## Homo sapiens TRMU, Mitochondrial tRNA-specific 2-thiouridylase 1

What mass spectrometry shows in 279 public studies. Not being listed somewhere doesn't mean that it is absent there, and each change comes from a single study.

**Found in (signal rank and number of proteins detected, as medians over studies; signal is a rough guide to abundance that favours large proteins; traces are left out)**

* BT12 cells	rank 440 of 2400 (1 study)
* PEO1 cells	rank 1100 of 6300 (1 study)
* K029A cells	rank 1500 of 6600 (1 study)
* OV231 cells	rank 2000 of 7200 (1 study)
* OCI-Ly1 cells	rank 2500 of 7900 (1 study)
* MDA-MB-468 cells	rank 2700 of 8200 (2 studies, 2100 to 3400)
* SK-MEL-28 cells	rank 3300 of 11000 (1 study)
* LS180 cells	rank 3400 of 11000 (1 study)
* C3A cells	rank 1900 of 3400 (1 study)
* OV81.2 cells	rank 2800 of 7200 (1 study)
* OMM2.3 cells	rank 1900 of 3300 (1 study)
* myocardium	rank 2600 of 6000 (1 study)
* 1321N1 cells	rank 3600 of 11000 (1 study)
* low-grade serous ovarian cancer cells	rank 2000 of 3400 (1 study)
* Flp-In T-REx 293 cells	rank 3200 of 8300 (1 study)
* Hs 578T cells	rank 2700 of 5800 (1 study)
* A2780 cells	rank 3100 of 7300 (1 study)
* Huh7 cells (Homo sapiens with MERS coronavirus)	rank 3000 of 6900 (1 study)
* kidney tubules	rank 2600 of 5000 (1 study)
* MEL202 R625G-DEG cells	rank 3300 of 7900 (1 study)
* valve interstitial cells	rank 3300 of 7600 (1 study)
* T-REx-293 cells	rank 3600 of 8900 (1 study)
* GP2d cells	rank 3000 of 6200 (1 study)
* A431 cells	rank 3500 of 8000 (2 studies, 2700 to 4300)
* HFFF-TERT fibroblasts (Homo sapiens with Human betaherpesvirus 5)	rank 3300 of 7000 (2 studies, 3000 to 3600)
* nasal epithelium ALI culture (Homo sapiens with Severe acute respiratory syndrome coronavirus 2)	rank 2700 of 4300 (1 study)
* nasal epithelium ALI culture	rank 2700 of 4300 (1 study)
* primary hepatocytes	rank 3000 of 5400 (2 studies, 2600 to 3400)
* HEK293 Flp-In cells	rank 3700 of 8400 (1 study)
* H441 cells	rank 3600 of 7700 (2 studies, 3400 to 3900)
* MDA-MB-231 cells	rank 4000 of 9300 (5 studies, 3700 to 6400)
* LNCaP cells	rank 3300 of 6400 (4 studies, 3000 to 3900)
* HEK293 cells	rank 3500 of 7100 (28 studies, middle half 3000 to 4600)
* RC-K8 cells	rank 3700 of 7800 (1 study)
* pancreatic cancer cells	rank 3300 of 5900 (2 studies, 2500 to 4000)
* Jurkat cells	rank 3700 of 7700 (3 studies, 3700 to 5000)
* THP-1 macrophages (Homo sapiens with Vaccinia virus)	rank 3600 of 7200 (1 study)
* mesenchymal stem cells	rank 3400 of 6300 (1 study)
* BT-20 cells	rank 3900 of 8100 (1 study)
* 451Lu cells	rank 2700 of 4000 (1 study)
* HL-60 cells	rank 3000 of 4800 (2 studies, 2400 to 3600)
* NALM-6 cells	rank 3900 of 8100 (1 study)
* SNU-C5 cells (Homo sapiens with Escherichia coli)	rank 4200 of 9100 (1 study)
* GSC456 glioblastoma stem cells	rank 3600 of 7000 (1 study)
* kidney tubulointerstitium	rank 3600 of 6800 (1 study)
* organotypic epidermis	rank 3600 of 6700 (1 study)
* THP-1 macrophages	rank 3700 of 7100 (1 study)
* TEX cells	rank 3700 of 6800 (1 study)
* blastocyst	rank 3400 of 5800 (1 study)
* HepG2 cells	rank 3900 of 7800 (12 studies, middle half 3200 to 4600)
* Kasumi-1 cells	rank 2900 of 4200 (1 study)
* liver	rank 3300 of 5300 (7 studies, 1600 to 4500)
* proximal tubular epithelial cells	rank 3600 of 6400 (1 study)
* SNU-C5 cells	rank 4100 of 8000 (1 study)
* HEK293T cells	rank 3900 of 7200 (18 studies, middle half 3400 to 4600)
* BE(2)-C cells	rank 3900 of 7400 (1 study)
* RKO cells	rank 3900 of 7100 (4 studies, 2700 to 4700)
* cervical squamous cell carcinoma cells	rank 3700 of 6300 (1 study)
* Ishikawa cells	rank 3800 of 6800 (1 study)
* MM.1S cells	rank 3800 of 6900 (4 studies, 2300 to 4500)
* Huh7 cells (Homo sapiens with Severe acute respiratory syndrome coronavirus 2)	rank 4000 of 7600 (1 study)
* THP-1 cells	rank 3400 of 5400 (2 studies, 2400 to 4400)
* lymphoma cell lines	rank 4400 of 9100 (1 study)
* Huh7 cells (Homo sapiens with SARS coronavirus)	rank 3800 of 6500 (1 study)
* kidney	rank 3500 of 5400 (2 studies, 3100 to 3900)
* 293T cells (Homo sapiens with Severe acute respiratory syndrome coronavirus 2)	rank 4200 of 7600 (1 study)
* KYSE-270 cells	rank 4400 of 8300 (1 study)
* 22Rv1 cells	rank 4000 of 7000 (2 studies, 3900 to 4100)
* BLM cells	rank 4200 of 7700 (1 study)
* 293T cells	rank 4200 of 7600 (1 study)
* SK-BR-3 cells	rank 3600 of 5600 (1 study)
* A375 cells	rank 4300 of 8000 (3 studies, 3500 to 4800)
* MIA PaCa-2 cells	rank 4000 of 6800 (3 studies, 3700 to 4200)
* Merkel cell carcinoma xenograft tumor (Homo sapiens with Mus musculus)	rank 5000 of 11000 (1 study)
* Huh7 cells	rank 4200 of 7500 (8 studies, middle half 3500 to 4600)
* liver spheroids	rank 3800 of 5900 (1 study)
* SH-SY5Y cells	rank 4700 of 9400 (5 studies, 4500 to 6400)
* prostate cancer cells	rank 4800 of 9600 (1 study)
* adrenal gland	rank 4100 of 6900 (2 studies, 3400 to 4700)
* PSN1 cells	rank 4600 of 8900 (1 study)
* HT-1080 cells	rank 4500 of 8500 (2 studies, 4500 to 4600)
* NCI-H2030 cells	rank 4400 of 7900 (1 study)
* pancreatic islets	rank 4100 of 6900 (1 study)
* AsPC-1 cells	rank 4000 of 6700 (1 study)
* K562 cells	rank 4300 of 7500 (9 studies, middle half 3800 to 4400)
* MCF7 cells	rank 4500 of 8100 (6 studies, 3000 to 5200)
* LNCaP AI cells	rank 4100 of 6700 (1 study)
* Hep3B2.1-7 cells	rank 4000 of 6600 (1 study)
* T47D cells	rank 3700 of 5600 (1 study)
* Ramos cells	rank 4100 of 6700 (2 studies, 3600 to 4600)
* colorectal cancer organoids	rank 4000 of 6400 (1 study)
* MDA-MB-231-LM2 cells	rank 3800 of 5600 (1 study)
* SUM159PT cells	rank 3900 of 6000 (2 studies, 3700 to 4100)
* Panc 10.05 cells	rank 3700 of 5500 (1 study)
* HEK293T cells (Homo sapiens with Severe acute respiratory syndrome coronavirus 2)	rank 3700 of 5200 (1 study)
* SU.86.86 cells	rank 4500 of 7900 (1 study)
* OVCAR-3 cells	rank 4700 of 8700 (2 studies, 3100 to 6300)
* liver sinusoidal endothelial cells	rank 4200 of 6800 (1 study)
* SW620 cells	rank 4400 of 7300 (2 studies, 4000 to 4800)
* glioma stem cells	rank 4700 of 8500 (2 studies)
* kidney cortex	rank 4000 of 6200 (1 study)
* SK-MEL-2 cells	rank 4600 of 8000 (1 study)
* T24 cells	rank 4600 of 7700 (2 studies, 3700 to 5400)
* BT-474 cells	rank 4600 of 7700 (2 studies, 3100 to 6000)
* HCT116 cells	rank 4300 of 6700 (11 studies, middle half 4000 to 4700)
* OECM-1 cells	rank 4300 of 6700 (1 study)
* A549 cells (Homo sapiens with Influenza A virus)	rank 4900 of 8800 (2 studies, 3900 to 6000)
* NCI-H660 cells	rank 5100 of 9500 (1 study)
* SK-MEL-147 cells	rank 4700 of 8000 (1 study)
* mesangial cells	rank 4300 of 6800 (1 study)
* U-87 MG cells	rank 4700 of 7900 (2 studies, 4600 to 4800)
* iPSC-derived microglia	rank 4300 of 6500 (1 study)
* SNU-423 cells	rank 4300 of 6600 (1 study)
* AML cells	rank 4400 of 6600 (1 study)
* gastric cancer cell lines	rank 4600 of 7500 (1 study)
* HFFF-TERT fibroblasts	rank 4400 of 6900 (2 studies, 3900 to 5000)
* HFFF-TERT fibroblasts (Homo sapiens with Vaccinia virus)	rank 4500 of 6900 (2 studies, 3900 to 5100)
* CD4+ T cells	rank 4800 of 7700 (1 study)
* GAMG cells	rank 4700 of 7400 (1 study)
* PC-3 cells	rank 4700 of 7600 (3 studies, 4700 to 5700)
* HMC3 cells	rank 4900 of 8100 (2 studies, 4800 to 5000)
* PANC-1 cells	rank 4800 of 7800 (3 studies, 4000 to 5300)
* U2OS cells	rank 4800 of 7600 (5 studies, 2500 to 6000)
* KBM-7 cells	rank 4800 of 7500 (1 study)
* H460 cells	rank 4400 of 6500 (1 study)
* HaCaT cells (Homo sapiens with Human alphaherpesvirus 1)	rank 4500 of 6600 (1 study)
* iPSC-derived cardiomyocytes	rank 5100 of 8500 (2 studies, 3800 to 6400)
* foreskin fibroblasts	rank 5200 of 8800 (1 study)
* Calu-3 cells (Homo sapiens with Severe acute respiratory syndrome coronavirus 2)	rank 4700 of 7400 (2 studies, 4300 to 5200)
* A673 cells	rank 4400 of 6300 (1 study)
* iPSC-derived endothelial cells	rank 4500 of 6700 (1 study)
* IMR-90 cells	rank 4800 of 7500 (1 study)
* N/TERT-1 keratinocytes	rank 4600 of 6900 (1 study)
* DLD-1 cells	rank 5300 of 8900 (3 studies, 3600 to 6100)
* induced neurons	rank 5000 of 8000 (2 studies, 3900 to 6100)
* induced pluripotent stem cells	rank 4800 of 7300 (5 studies, 4000 to 5500)
* HUVEC	rank 4900 of 7700 (2 studies, 3900 to 5900)
* NCI-H1975 cells	rank 5000 of 7900 (1 study)
* VCaP cells	rank 4700 of 7100 (1 study)
* MCF10A cells	rank 4700 of 6800 (4 studies, 3300 to 5800)
* KM12C cells	rank 4700 of 6800 (1 study)
* HT-29 cells	rank 5400 of 9100 (3 studies, 3600 to 6000)
* SW480 cells	rank 5200 of 8200 (4 studies, 4800 to 5800)
* blood outgrowth endothelial cells	rank 5200 of 8300 (1 study)
* cultured breast cell line	rank 4800 of 6900 (1 study)
* fibroblasts (Homo sapiens with Human betaherpesvirus 5)	rank 4800 of 6900 (1 study)
* A549 cells	rank 5200 of 8000 (7 studies, 3200 to 5900)
* osteosarcoma cells	rank 4900 of 7100 (1 study)
* HAP1 cells	rank 5100 of 7800 (4 studies, 4400 to 5400)
* microglia	rank 4900 of 7200 (1 study)
* Flp-In 293 cells	rank 5100 of 7700 (1 study)
* fibroblasts	rank 5100 of 7600 (1 study)
* renal proximal tubular epithelial cells	rank 5100 of 7500 (1 study)
* embryonic stem cells	rank 5200 of 8000 (2 studies, 4800 to 5700)
* kidney endothelial cells	rank 5400 of 8500 (1 study)
* melanoma cells	rank 5100 of 7400 (1 study)
* WM239A cells	rank 5000 of 7200 (1 study)
* lung endothelial cells	rank 5400 of 8500 (1 study)
* aortic endothelial cells	rank 5500 of 8600 (1 study)
* Calu-3 cells	rank 5100 of 7400 (1 study)
* iPSC-derived neurons	rank 5300 of 8100 (2 studies)
* NB1 cells	rank 5500 of 8300 (2 studies, 4300 to 6600)
* lung	rank 5600 of 8800 (1 study)
* prefrontal cortex	rank 5500 of 8500 (1 study)
* TT cells	rank 5400 of 8100 (1 study)
* renal proximal tubular epithelial cells (Homo sapiens with BK polyomavirus)	rank 5200 of 7500 (1 study)
* COR-L24 cells	rank 5600 of 8500 (1 study)
* endothelial colony forming cells	rank 5500 of 8300 (1 study)
* LPS141 cells	rank 5500 of 8200 (1 study)
* HaCaT cells	rank 5800 of 9000 (2 studies, 5400 to 6100)
* SW1463 cells	rank 5700 of 8600 (1 study)
* ARPE-19 cells	rank 5600 of 8300 (1 study)
* MV4-11 cells	rank 5700 of 8400 (2 studies, 4900 to 6400)
* cardiac endothelial cells	rank 5700 of 8400 (1 study)
* liver endothelial cells	rank 5700 of 8400 (1 study)
* SEM cells	rank 5600 of 8100 (1 study)
* colorectal tumor	rank 6200 of 10000 (1 study)
* brain endothelial cells	rank 5700 of 8500 (1 study)
* NCI-H929 cells	rank 5800 of 8500 (1 study)
* D283 Med cells	rank 6200 of 9600 (1 study)
* kidney tubular epithelial cells	rank 6100 of 9200 (1 study)
* embryoid bodies	rank 6200 of 9000 (1 study)

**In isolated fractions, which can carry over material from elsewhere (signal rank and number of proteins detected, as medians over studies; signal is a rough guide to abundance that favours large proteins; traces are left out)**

* K562 cells, mitochondria	rank 840 of 3100 (1 study)
* HEK293 cells, mitochondria	rank 810 of 2700 (3 studies, 450 to 2000)

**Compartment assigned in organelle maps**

* mitochondrion	U2OS cells, Flp-In 293 cells, HEK293 cells, A549 cells
* mitochondrial matrix	HCC827 cells, NCI-H322 cells

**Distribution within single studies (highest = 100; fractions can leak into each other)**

* SK-BR-3 cells 100, HCC1569 cells 81, LCC2 cells 74, HCC1954 cells 61, down to MCF7 cells 39
* CAL-51 cells 100, HCC1143 cells 96, HCC1419 cells 86, HCC38 cells 78, down to MCF7 cells 45
* MDA-MB-453 cells 100, HCC2157 cells 57, MDA-MB-468 cells 41, SUM185PE cells 38, down to HCC1937 cells 28
* RKO cells 100, HT-29 cells 66, induced pluripotent stem cells 43
* COG-LL-394h cells 100, MN-60 cells 98, ALL-PO cells 96, MOLT-4 cells 82, down to ALL-SIL cells 43
* U2OS cells 100, HEK293T cells 99, HCT116 cells 94, RPE1 cells 49
* HuH-6 cells 100, HepG2 cells 76, Huh7 cells 70, HuH-1 cells 63, down to SNU-182 cells 30
* Jurkat cells 100, A431 cells 84, BLM cells 82, K562 cells 80, down to LPS141 cells 42
* Huh-6 cells 100, HepG2 cells 76, Huh7 cells 70, HuH-1 cells 63, down to SNU-182 cells 29
* fractions of MDA-MB-231 cells: motile vesicles 100, blebbisomes 39, large extracellular vesicles 31, small extracellular vesicles 12

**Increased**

* human 22Rv1 prostate cancer cells vs human RWPE-1 benign prostate epithelial cells; 22Rv1 prostate cancer cells vs benign RWPE-1 cells, both in MEM: 2.9× (n=3)
* human A375 melanoma cells; CR-1-31-B (10 nM, 36 h) vs DMSO: 1.6× (n=4)
* primary B cells isolated from human peripheral blood and cultured; EBV infection (4 days) vs uninfected: 1.6× (n=3)
* primary B cells isolated from human peripheral blood and cultured; EBV infection (7 days) vs uninfected: 1.7× (n=3)
* primary B cells isolated from human peripheral blood and cultured; EBV infection (14 days) vs uninfected: 1.8× (n=3)
* adipocytes differentiated in culture from stromal vascular fraction cells of human subcutaneous adipose tissue; rosiglitazone vs solvent control: 3.9× (n=7)
* human Flp-In T-REx HEK293 cells inducibly expressing V5-FLAG-tagged GCase or empty vector; L444P GCase overexpression vs empty vector: 1.3× (n=2)
* human HEK293 wild-type cells; hypoxia (1% O2, 1 week) vs normoxia (21% O2): 1.6× (n=3)
* human HMC3 microglial cells; narciclasine (24 h) vs DMSO: 2.2× (n=3)
* human HMC3 microglial cells; Torin2 (24 h) vs DMSO: 1.9× (n=3)
* human hiPSC-derived Ngn2-induced neurons vs human hiPSCs; Ngn2-induced neurons (18 days) vs hiPSCs: 2.6× (n=2)
* human induced pluripotent stem cells differentiated into keratinocytes in culture; day 17 of differentiation vs day 0: 1.9× (n=5)
* human Ff-I01 iPSCs differentiated into hepatocyte-like cells in 2D culture; day 4 of differentiation vs day 0 iPSCs: 2.7× (n=2)
* human Ff-I01 iPSCs differentiated into hepatocyte-like cells in 2D culture; day 7 of differentiation vs day 0 iPSCs: 4.3× (n=3)
* human Ff-I01 iPSCs differentiated into hepatocyte-like cells in 2D culture; day 9 of differentiation vs day 0 iPSCs: 2.7× (n=3)
* human Ff-I01 iPSCs differentiated into hepatocyte-like cells in 2D culture; day 11 of differentiation vs day 0 iPSCs: 2.3× (n=3); this study has 3 more such comparisons
* immortalized human KM155C25 skeletal muscle satellite cells; differentiation day 1 (24 h) vs proliferating myoblasts (day -1): 1.4× (n=3)
* immortalized human KM155C25 skeletal muscle satellite cells; differentiation day 3 (72 h) vs proliferating myoblasts (day -1): 1.4× (n=3)
* immortalized human KM155C25 skeletal muscle satellite cells; differentiation day 4 (96 h) vs proliferating myoblasts (day -1): 1.4× (n=3)
* human LNCaP prostate cancer cells vs human RWPE-1 benign prostate epithelial cells; LNCaP prostate cancer cells vs benign RWPE-1 cells, both in MEM: 5× (n=3)
* human MM.1S multiple myeloma cells; E14 (1 µM, 18 h) vs DMSO: 1.6× (n=4)
* human PC3 prostate cancer cells vs human RWPE-1 benign prostate epithelial cells; PC3 prostate cancer cells vs benign RWPE-1 cells, both in MEM: 1.9× (n=3)
* in vitro differentiated human SGBS adipocytes; rosiglitazone vs DMSO (8 days): 1.5× (n=3)
* PMA-differentiated human THP-1 macrophages; MVA infection (12 h) vs mock-infected (12 h): 1.3× (n=2)
* human U251 glioblastoma cells under continuous temozolomide treatment; temozolomide for 3 days vs untreated: 1.5× (n=5)
* human U251 glioblastoma cells under continuous temozolomide treatment; temozolomide for 6 days vs untreated: 1.9× (n=5)
* human U251 glioblastoma cells under continuous temozolomide treatment; temozolomide for 10 days vs untreated: 1.6× (n=5)
* human VL-17A cells (HepG2 derivative overexpressing alcohol dehydrogenase and CYP2E1); 100 mM ethanol for 48 h vs untreated: 1.5× (n=5)

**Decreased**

* human cultured cells; cysteine vs untreated: 1.7× (n=3)
* embryoid bodies differentiated from human H9 embryonic stem cells vs human H9 embryonic stem cells; embryoid body differentiation vs undifferentiated stem cells: 1.3× (n=3)
* embryoid bodies differentiated from human HS980 embryonic stem cells vs human HS980 embryonic stem cells; embryoid body differentiation vs undifferentiated stem cells: 1.3× (n=3)
* human HEK293 cells; COX6B1 knockout vs wild type: 1.9× (n=3)
* human HEK293 cells; ATP5F1B knockout vs wild type: 2.2× (n=3)
* H9 human embryonic stem cells differentiating into induced neurons by NGN2 induction; day 4 vs day 0 of neuronal differentiation: 1.4× (n=2)
* H9 human embryonic stem cells differentiating into induced neurons by NGN2 induction; day 6 vs day 0 of neuronal differentiation: 1.3× (n=2)
* H9 human embryonic stem cells differentiating into induced neurons by NGN2 induction; day 8 vs day 0 of neuronal differentiation: 1.4× (n=2)
* H9 human embryonic stem cells differentiating into induced neurons by NGN2 induction; day 10 vs day 0 of neuronal differentiation: 1.4× (n=2)
* H9 human embryonic stem cells differentiating into induced neurons by NGN2 induction; day 12 vs day 0 of neuronal differentiation: 1.3× (n=2)
* human iPSC-derived cells carrying doxycycline-inducible NGN2, cultured feeder-free; day 7 of neuronal induction vs undifferentiated iPSCs: 1.6× (n=3)
* human KOLF2.1J iPSCs differentiated into neurons in culture; day 28 of neuronal differentiation vs undifferentiated iPSCs: 1.6× (n=5)
* human NGN3-inducible iPSC-derived neurons (NGN3m line) differentiated in culture; day 1 vs day 0 of doxycycline-induced NGN3 differentiation: quantified only in Day 0 (n=3)
* human NGN3-inducible iPSC-derived neurons (NGN3m line) differentiated in culture; day 3 vs day 0 of doxycycline-induced NGN3 differentiation: quantified only in Day 0 (n=3)
* human K029A melanoma cells; chronic BRAF-inhibitor resistant vs parental, both DMSO-treated: 2.9× (n=3)
* human ReNcell neural stem cells differentiated into neurons; day 3 vs day 0 of neuronal induction, 2D culture: 1.4× (n=2)
* human ReNcell neural stem cells differentiated into neurons; day 8 vs day 0 of neuronal induction, 2D culture: 1.4× (n=2)

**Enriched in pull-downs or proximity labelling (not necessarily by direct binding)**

* BioID streptavidin pull-downs of BirA*-GR from human Flp-In T-REx 293 cells vs streptavidin pull-downs of BirA* control from human Flp-In T-REx 293 cells; BirA*-GR pull-down vs BirA* alone, both with dexamethasone: quantified only in GR Dex (n=2)
* streptavidin pull-downs of BioID-labelled proteins from human Flp-In T-REx 293 cells; RPAP3 BioID vs EGFP BioID, starvation: 2.1× (n=3)

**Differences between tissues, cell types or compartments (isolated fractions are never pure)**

* Homo sapiens CD4+ T cells; membrane/organelle fraction vs cytosol, resting cells: 4× higher (n=3)
* Homo sapiens; foreskin fibroblasts vs HS980 embryonic stem cells: 1.6× lower (n=3)
* Homo sapiens; HepG2 cells vs PH5CH hepatocytes: 1.9× higher (n=3)
* Homo sapiens; HT-29 cells vs iPSCs: 1.5× higher (n=3)
* extracellular vesicles from human MDA-MB-231 breast cancer cells; MoVes vs small EVs: 8.7× higher (n=3)
* Homo sapiens; RKO cells vs iPSCs: 2.3× higher (n=3)